**CWC15 – Spliceosome-associated protein CWC15 homolog, Sus scrofa**

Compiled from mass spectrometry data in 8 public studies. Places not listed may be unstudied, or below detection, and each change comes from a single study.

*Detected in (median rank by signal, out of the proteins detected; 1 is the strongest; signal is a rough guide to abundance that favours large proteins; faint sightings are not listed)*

pancreatic ductal organoids  no. 3000 of 8300 (1 study)
endometrium  no. 2400 of 5100 (1 study)
ileum  no. 2300 of 3300 (1 study)
lung  no. 2700 of 4600 (1 study)
pancreas  no. 3200 of 6500 (2 studies, 3000 to 3500)
liver  no. 3200 of 5600 (1 study)
right ventricle  no. 3400 of 5000 (1 study)
left ventricle  no. 3400 of 5000 (1 study)
left atrium  no. 3500 of 5200 (1 study)